TG 18:1_18:2_20:2

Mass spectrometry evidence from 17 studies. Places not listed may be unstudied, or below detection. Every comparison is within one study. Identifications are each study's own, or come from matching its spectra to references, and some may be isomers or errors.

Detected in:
  liver (Mus musculus) — 4 studies
  MIA PaCa-2 cells (Homo sapiens) — 2 studies
  ear skin (Mus musculus) — 2 studies
  blood plasma (Mus musculus) — 2 studies
  bulb (Allium sativum) — 1 study
  whole body (Haemonchus contortus) — 1 study
  bone (Homo sapiens) — 1 study
  blood plasma (Homo sapiens) — 1 study
  PANC-1 cells (Homo sapiens) — 1 study
  brown adipose tissue (Mus musculus) — 1 study
  eye (Mus musculus) — 1 study
  small intestine (Mus musculus) — 1 study
  testis (Mus musculus) — 1 study
  white adipose tissue (Mus musculus) — 1 study
  inguinal adipose tissue (Mus musculus) — 1 study
  perigonadal adipose tissue (Mus musculus) — 1 study
  liver tumor (Mus musculus) — 1 study
  pancreatic tumor cancer cells (Mus musculus) — 1 study
  perigonadal white adipose tissue (Mus musculus) — 1 study
  blood plasma (Rattus norvegicus) — 1 study
  fruit (Solanum lycopersicum) — 1 study

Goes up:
  blood plasma of adult human donors; diabetic kidney disease vs healthy control: 1.8× (n=15)
  liver of chow-fed mice; hepatocyte-specific Fitm2 knockout vs floxed control: 2× (n=5)

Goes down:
  ear skin of mice at 10 weeks of age; Spade vs wild type at 10 weeks: 4.8× (n=3)